## Proteins in extracellular nanoparticles released by human DiFi colorectal cancer cells (1 to 163 of 1311)

DiFi is a human colorectal cancer cell line known for carrying many copies of the EGFR gene. Its conditioned medium was cleared of cells and larger vesicles, and the remaining non-vesicular nanoparticles were pelleted by high-speed ultracentrifugation. These particles, such as exomeres and the later-described supermeres, lack a lipid membrane and differ in cargo from exosome-like small extracellular vesicles. The particle proteins were separated briefly on a gel, digested and identified by tandem mass spectrometry.

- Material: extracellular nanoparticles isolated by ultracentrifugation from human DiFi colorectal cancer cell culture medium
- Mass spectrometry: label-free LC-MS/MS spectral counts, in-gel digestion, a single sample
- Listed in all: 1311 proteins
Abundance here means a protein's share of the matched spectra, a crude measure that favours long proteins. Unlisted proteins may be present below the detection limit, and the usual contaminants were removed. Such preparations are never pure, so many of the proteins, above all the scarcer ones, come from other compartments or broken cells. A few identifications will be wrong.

Pyruvate kinase PKM (PKM): 20000 ppm, usual location: cytoplasm and nucleus; Fatty acid synthase (FASN): 19000 ppm, usual location: cytoplasm and melanosome; Actin, cytoplasmic 1 (ACTB): 18000 ppm, usual location: cytoplasm and cytoskeleton; Heat shock protein HSP 90-beta (HSP90AB1): 17000 ppm, usual location: cytoplasm and melanosome; Transforming growth factor-beta-induced protein ig-h3 (TGFBI): 15000 ppm, usual location: secreted and extracellular space; Transitional endoplasmic reticulum ATPase (VCP): 11000 ppm, usual location: cytoplasm and cytosol; Elongation factor 2 (EEF2): 11000 ppm, usual location: cytoplasm and nucleus; Aldehyde dehydrogenase 1A1 (ALDH1A1): 8500 ppm, usual location: cytoplasm and cytosol; Filamin-B (FLNB): 8100 ppm, usual location: cytoplasm and cell cortex; Tubulin alpha-1B chain (TUBA1B): 7700 ppm, usual location: cytoplasm and cytoskeleton; Spectrin beta chain, non-erythrocytic 1 (SPTBN1): 7100 ppm, usual location: cytoplasm and cytoskeleton; Myosin-9 (MYH9): 7000 ppm, usual location: cytoplasm and cytoskeleton; Glyceraldehyde-3-phosphate dehydrogenase (GAPDH): 6200 ppm, usual location: cytoplasm and cytosol; Plectin (PLEC): 6200 ppm, usual location: cytoplasm and cytoskeleton; Spectrin alpha chain, non-erythrocytic 1 (SPTAN1): 6000 ppm, usual location: cytoplasm and cytoskeleton; Elongation factor 1-alpha 1 (EEF1A1): 6000 ppm, usual location: cytoplasm and nucleus; Cytoplasmic dynein 1 heavy chain 1 (DYNC1H1): 5600 ppm, usual location: cytoplasm and cytoskeleton.
Clathrin heavy chain 1 (CLTC): 5600 ppm, usual location: cytoplasmic vesicle membrane and membrane; Filamin-A (FLNA): 5400 ppm, usual location: cytoplasm and cell cortex; Galectin-3-binding protein (LGALS3BP): 5200 ppm, usual location: secreted and extracellular space; Heat shock cognate 71 kDa protein (HSPA8): 5200 ppm, usual location: cytoplasm and melanosome; Protocadherin Fat 1 (FAT1): 5200 ppm, usual location: cell membrane and nucleus; Alpha-actinin-4 (ACTN4): 4900 ppm, usual location: nucleus and cytoplasm; Tubulin beta chain (TUBB): 4700 ppm, usual location: cytoplasm and cytoskeleton; Transferrin receptor protein 1 (TFRC): 4600 ppm, usual location: cell membrane and melanosome; Alpha-enolase (ENO1): 4300 ppm, usual location: cytoplasm and cell membrane; Talin-1 (TLN1): 4200 ppm, usual location: cell projection and ruffle membrane; U5 small nuclear ribonucleoprotein 200 kDa helicase (SNRNP200): 4000 ppm, usual location: nucleus; Basement membrane-specific heparan sulfate proteoglycan core protein (HSPG2): 3700 ppm, usual location: secreted and extracellular space; Thrombospondin-1 (THBS1): 3700 ppm, usual location: secreted and cell surface; Elongation factor 1-gamma (EEF1G): 3600 ppm; Importin-5 (IPO5): 3500 ppm, usual location: cytoplasm and nucleus; Heat shock protein HSP 90-alpha (HSP90AA1): 3500 ppm, usual location: nucleus and cytoplasm; Cell migration-inducing and hyaluronan-binding protein (CEMIP): 3400 ppm, usual location: nucleus and cytoplasm.
Diamine oxidase [copper-containing] (AOC1): 3400 ppm, usual location: secreted and extracellular space; ATP-citrate synthase (ACLY): 3400 ppm, usual location: cytoplasm and cytosol; Glutamine--fructose-6-phosphate aminotransferase [isomerizing] 1 (GFPT1): 3300 ppm; Bifunctional glutamate/proline--tRNA ligase (EPRS1): 3300 ppm, usual location: cytoplasm and cytosol; L-lactate dehydrogenase A chain (LDHA): 3300 ppm, usual location: cytoplasm; Glycogen phosphorylase, brain form (PYGB): 3300 ppm; Neutral alpha-glucosidase AB (GANAB): 3300 ppm, usual location: endoplasmic reticulum and Golgi; Proteasome subunit alpha type-2 (PSMA2): 3200 ppm, usual location: cytoplasm and nucleus; Ubiquitin-like modifier-activating enzyme 1 (UBA1): 3200 ppm, usual location: cytoplasm and mitochondrion; Laminin subunit alpha-5 (LAMA5): 3100 ppm, usual location: secreted and extracellular space; Importin subunit beta-1 (KPNB1): 3100 ppm, usual location: cytoplasm and nucleus; Epidermal growth factor receptor (EGFR): 3100 ppm, usual location: cell membrane and endoplasmic reticulum; Importin-7 (IPO7): 3100 ppm, usual location: cytoplasm and nucleus; Exportin-2 (CSE1L): 3000 ppm, usual location: cytoplasm and nucleus; Proteasome subunit beta type-3 (PSMB3): 3000 ppm, usual location: cytoplasm and nucleus; L-lactate dehydrogenase B chain (LDHB): 3000 ppm, usual location: cytoplasm and mitochondrion; Exportin-1 (XPO1): 2900 ppm, usual location: cytoplasm and nucleus.
ATP-dependent RNA helicase A (DHX9): 2900 ppm, usual location: nucleus and nucleoplasm; Isoleucine--tRNA ligase, cytoplasmic (IARS1): 2800 ppm, usual location: cytoplasm and cytosol; X-ray repair cross-complementing protein 6 (XRCC6): 2800 ppm, usual location: nucleus and chromosome; LanC-like protein 2 (LANCL2): 2800 ppm, usual location: nucleus and cytoplasm; Heat shock 70 kDa protein 1A (HSPA1A): 2800 ppm, usual location: cytoplasm and nucleus; X-ray repair cross-complementing protein 5 (XRCC5): 2800 ppm, usual location: nucleus and nucleolus; Dipeptidase 1 (DPEP1): 2800 ppm, usual location: apical cell membrane and cell projection; 26S proteasome non-ATPase regulatory subunit 2 (PSMD2): 2800 ppm; Villin-1 (VIL1): 2700 ppm, usual location: cytoplasm and cytoskeleton; Programmed cell death 6-interacting protein (PDCD6IP): 2700 ppm, usual location: cytoplasm and cytosol; Structural maintenance of chromosomes protein 3 (SMC3): 2700 ppm, usual location: nucleus and chromosome; Myosin-14 (MYH14): 2700 ppm; Cullin-associated NEDD8-dissociated protein 1 (CAND1): 2700 ppm, usual location: cytoplasm and nucleus; Structural maintenance of chromosomes protein 1A (SMC1A): 2700 ppm, usual location: nucleus and chromosome; Ras GTPase-activating-like protein IQGAP1 (IQGAP1): 2700 ppm, usual location: cell membrane and nucleus; Tripeptidyl-peptidase 2 (TPP2): 2600 ppm, usual location: cytoplasm and nucleus; Glia-derived nexin (SERPINE2): 2500 ppm, usual location: secreted and extracellular space.
Proteasome subunit alpha type-7 (PSMA7): 2500 ppm, usual location: cytoplasm and nucleus; Keratin, type II cytoskeletal 8 (KRT8): 2500 ppm, usual location: cytoplasm and nucleus; Proprotein convertase subtilisin/kexin type 9 (PCSK9): 2500 ppm, usual location: cytoplasm and secreted; Proteasome subunit alpha type-6 (PSMA6): 2500 ppm, usual location: cytoplasm and nucleus; Kinesin-1 heavy chain (KIF5B): 2400 ppm, usual location: cytoplasm and cytoskeleton; Heat shock protein 105 kDa (HSPH1): 2400 ppm, usual location: cytoplasm; Bifunctional purine biosynthesis protein ATIC (ATIC): 2400 ppm, usual location: cytoplasm and cytosol; Isocitrate dehydrogenase [NADP] cytoplasmic (IDH1): 2400 ppm, usual location: cytoplasm and cytosol; Multifunctional procollagen lysine hydroxylase and glycosyltransferase LH3 (PLOD3): 2400 ppm, usual location: rough endoplasmic reticulum and endoplasmic reticulum; Vinculin (VCL): 2300 ppm, usual location: cell membrane and cell junction; Agrin (AGRN): 2300 ppm, usual location: secreted and extracellular space; Actin, alpha skeletal muscle (ACTA1): 2300 ppm, usual location: cytoplasm and cytoskeleton; C-1-tetrahydrofolate synthase, cytoplasmic (MTHFD1): 2300 ppm, usual location: cytoplasm; Procollagen-lysine,2-oxoglutarate 5-dioxygenase 1 (PLOD1): 2300 ppm, usual location: rough endoplasmic reticulum membrane; Adenosylhomocysteinase (AHCY): 2300 ppm, usual location: cytoplasm and melanosome; Valine--tRNA ligase (VARS1): 2200 ppm; Eukaryotic translation initiation factor 3 subunit A (EIF3A): 2200 ppm, usual location: cytoplasm.
Fructose-bisphosphate aldolase A (ALDOA): 2100 ppm, usual location: cytoplasm and myofibril; Proteasome subunit alpha type-1 (PSMA1): 2100 ppm, usual location: cytoplasm and nucleus; 6-phosphogluconate dehydrogenase, decarboxylating (PGD): 2100 ppm, usual location: cytoplasm; Threonine--tRNA ligase 1, cytoplasmic (TARS1): 2100 ppm, usual location: cytoplasm; Vacuolar protein sorting-associated protein 35 (VPS35): 2100 ppm, usual location: cytoplasm and membrane; Splicing factor 3B subunit 3 (SF3B3): 2100 ppm, usual location: nucleus; Proteasome subunit beta type-1 (PSMB1): 2100 ppm, usual location: cytoplasm and nucleus; Ubiquitin carboxyl-terminal hydrolase 9X (USP9X): 2100 ppm, usual location: cytoplasm and cytosol; Transketolase (TKT): 2100 ppm; T-complex protein 1 subunit alpha (TCP1): 2000 ppm, usual location: cytoplasm and cytosol; Sorbitol dehydrogenase (SORD): 2000 ppm, usual location: mitochondrion and cell projection; T-complex protein 1 subunit beta (CCT2): 2000 ppm, usual location: cytoplasm; Histone H4 (H4C1): 2000 ppm, usual location: nucleus and chromosome; Laminin subunit beta-1 (LAMB1): 2000 ppm, usual location: secreted and extracellular space; E3 ubiquitin-protein ligase UBR4 (UBR4): 2000 ppm, usual location: cytoplasm and cytoskeleton; AP-2 complex subunit beta (AP2B1): 2000 ppm, usual location: cell membrane and membrane; Aspartate--tRNA ligase, cytoplasmic (DARS1): 2000 ppm, usual location: cytoplasm and cytosol.
E3 ubiquitin-protein ligase HUWE1 (HUWE1): 2000 ppm, usual location: cytoplasm and nucleus; Phosphoglycerate kinase 1 (PGK1): 1900 ppm, usual location: cytoplasm and cytosol; T-complex protein 1 subunit gamma (CCT3): 1900 ppm, usual location: cytoplasm; Aspartyl aminopeptidase (DNPEP): 1900 ppm, usual location: cytoplasm; Alanine--tRNA ligase, cytoplasmic (AARS1): 1900 ppm, usual location: cytoplasm and nucleus; Ubiquitin-ribosomal protein eL40 fusion protein (UBA52): 1900 ppm, usual location: cytoplasm and nucleus; RuvB-like 2 (RUVBL2): 1800 ppm, usual location: nucleus and nucleoplasm; AP-2 complex subunit alpha-1 (AP2A1): 1800 ppm, usual location: cell membrane and membrane; Arginine--tRNA ligase, cytoplasmic (RARS1): 1800 ppm, usual location: cytoplasm and cytosol; Glycine--tRNA ligase (GARS1): 1800 ppm, usual location: cytoplasm and cell projection; DNA damage-binding protein 1 (DDB1): 1800 ppm, usual location: cytoplasm and nucleus; Multifunctional protein CAD (CAD): 1700 ppm, usual location: cytoplasm and nucleus; ATP synthase F(1) complex subunit beta, mitochondrial (ATP5F1B): 1700 ppm, usual location: mitochondrion; Endoplasmic reticulum chaperone BiP (HSPA5): 1700 ppm, usual location: endoplasmic reticulum and melanosome; ATP-dependent RNA helicase DHX15 (DHX15): 1700 ppm, usual location: nucleus and nucleolus; Proteasome adapter and scaffold protein ECM29 (ECPAS): 1700 ppm, usual location: endoplasmic reticulum and endosome; DNA replication licensing factor MCM2 (MCM2): 1700 ppm, usual location: nucleus and chromosome.
Glutamine--tRNA ligase (QARS1): 1700 ppm, usual location: cytoplasm and cytosol; Staphylococcal nuclease domain-containing protein 1 (SND1): 1700 ppm, usual location: cytoplasm and nucleus; Stress-induced-phosphoprotein 1 (STIP1): 1700 ppm, usual location: cytoplasm and nucleus; T-complex protein 1 subunit epsilon (CCT5): 1600 ppm, usual location: cytoplasm and cytoskeleton; T-complex protein 1 subunit zeta (CCT6A): 1600 ppm, usual location: cytoplasm; Histone H2B type F-S (H2BC12L): 1500 ppm, usual location: nucleus and chromosome; Keratin, type I cytoskeletal 18 (KRT18): 1500 ppm, usual location: nucleus and cytoplasm; Major vault protein (MVP): 1500 ppm, usual location: cytoplasm and nucleus; Serine/threonine-protein phosphatase 2A 65 kDa regulatory subunit A alpha isoform (PPP2R1A): 1500 ppm, usual location: cytoplasm and nucleus; Protein disulfide-isomerase (P4HB): 1500 ppm, usual location: endoplasmic reticulum and melanosome; Asparagine--tRNA ligase, cytoplasmic (NARS1): 1500 ppm, usual location: cytoplasm; Sulfhydryl oxidase 1 (QSOX1): 1500 ppm, usual location: Golgi and secreted; Trifunctional purine biosynthetic protein adenosine-3 (GART): 1500 ppm; Actin-related protein 3 (ACTR3): 1500 ppm, usual location: cytoplasm and cytoskeleton; Glucose-6-phosphate isomerase (GPI): 1500 ppm, usual location: cytoplasm and secreted; 26S proteasome regulatory subunit 7 (PSMC2): 1500 ppm, usual location: cytoplasm; 60 kDa heat shock protein, mitochondrial (HSPD1): 1500 ppm, usual location: mitochondrion.
Cytoplasmic FMR1-interacting protein 1 (CYFIP1): 1500 ppm, usual location: cytoplasm and perinuclear region; Glycogen phosphorylase, liver form (PYGL): 1400 ppm, usual location: cytoplasm and cytosol; Small ribosomal subunit protein uS3 (RPS3): 1400 ppm, usual location: cytoplasm and nucleus; GMP synthase [glutamine-hydrolyzing] (GMPS): 1400 ppm, usual location: cytoplasm and cytosol; Proteasome subunit beta type-2 (PSMB2): 1400 ppm, usual location: cytoplasm and nucleus; Eukaryotic initiation factor 4A-I (EIF4A1): 1400 ppm, usual location: cytoplasm and perinuclear region; DNA replication licensing factor MCM4 (MCM4): 1400 ppm, usual location: nucleus and chromosome; T-complex protein 1 subunit theta (CCT8): 1400 ppm, usual location: cytoplasm and cytoskeleton; Extracellular matrix organizing protein FRAS1 (FRAS1): 1400 ppm, usual location: cell membrane; Laminin subunit gamma-1 (LAMC1): 1400 ppm, usual location: secreted and extracellular space; Splicing factor 3B subunit 1 (SF3B1): 1400 ppm, usual location: nucleus; Bifunctional phosphoribosylaminoimidazole carboxylase/phosphoribosylaminoimidazole succinocarboxamide synthetase (PAICS): 1400 ppm; Aminopeptidase B (RNPEP): 1400 ppm, usual location: secreted; Nicotinamide phosphoribosyltransferase (NAMPT): 1400 ppm, usual location: nucleus and cytoplasm; Prelamin-A/C (LMNA): 1400 ppm, usual location: nucleus and nucleoplasm; Ubiquitin carboxyl-terminal hydrolase 7 (USP7): 1400 ppm, usual location: nucleus and cytoplasm; 26S proteasome non-ATPase regulatory subunit 1 (PSMD1): 1400 ppm.
WD repeat-containing protein 1 (WDR1): 1400 ppm, usual location: cytoplasm and cytoskeleton; RuvB-like 1 (RUVBL1): 1400 ppm, usual location: nucleus and nucleoplasm; Coatomer subunit beta (COPB1): 1400 ppm, usual location: cytoplasm and Golgi; Phosphoribosylformylglycinamidine synthase (PFAS): 1400 ppm, usual location: cytoplasm; Adenylyl cyclase-associated protein 1 (CAP1): 1400 ppm, usual location: cell membrane; Echinoderm microtubule-associated protein-like 4 (EML4): 1400 ppm, usual location: cytoplasm and cytoskeleton; 26S proteasome non-ATPase regulatory subunit 3 (PSMD3): 1400 ppm; Keratin, type I cytoskeletal 19 (KRT19): 1300 ppm; Eukaryotic translation initiation factor 2 subunit 3 (EIF2S3): 1300 ppm, usual location: cytoplasm and cytosol; Unconventional myosin-VI (MYO6): 1300 ppm, usual location: Golgi and nucleus.

Glycolytic enzymes (PKM, GAPDH, ENO1, LDHA, LDHB) and the lipid-synthesis enzymes FASN and ACLY rank high, alongside HSP90 and the secreted matrix protein TGFBI, a mix typical of extracellular nanoparticle cargo. EGFR is also detected, consistent with the cell line's amplified receptor, though nanoparticles may carry shed ectodomains rather than full-length receptors. Values are each protein's share of total spectral counts, not absolute amounts. Exactly which nanoparticle class this preparation represents is not stated, so it may be a mixture of particle types.